PA1677 (Isochorismatase-like domain-containing protein), Pseudomonas aeruginosa

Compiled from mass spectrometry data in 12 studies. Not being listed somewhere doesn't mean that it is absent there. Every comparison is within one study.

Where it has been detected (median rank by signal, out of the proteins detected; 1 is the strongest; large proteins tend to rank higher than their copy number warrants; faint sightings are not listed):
cultured cells | no. 540 of 2800 (9 studies, middle half 470 to 780)
cultured cells (Pseudomonas aeruginosa with Pseudomonas phage phiKZ) | no. 1100 of 3000 (2 studies, 940 to 1200)
cultured cells (Pseudomonas aeruginosa with Pseudomonas phage WCHPA-P1) | no. 1200 of 3400 (1 study)
intracellular in epithelial cells (Pseudomonas aeruginosa with Homo sapiens) | no. 1700 of 4200 (1 study)

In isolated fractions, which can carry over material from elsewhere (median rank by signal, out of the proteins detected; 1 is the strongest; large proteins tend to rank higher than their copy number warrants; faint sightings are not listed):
cultured cells, soluble fraction | no. 440 of 2200 (1 study)

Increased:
oxaborole-resistant mutant 7 vs wild type — Pseudomonas aeruginosa cultured in LB medium to early stationary phase — 1.5x (n=4)
oxaborole-resistant mutant 10 vs wild type — Pseudomonas aeruginosa cultured in LB medium to early stationary phase — 2.5x (n=4)

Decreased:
carbenicillin (4 h) vs untreated 4 h control — Pseudomonas aeruginosa clinical isolate LESB58 grown in cation-adjusted Mueller-Hinton broth — 1.9x (n=4)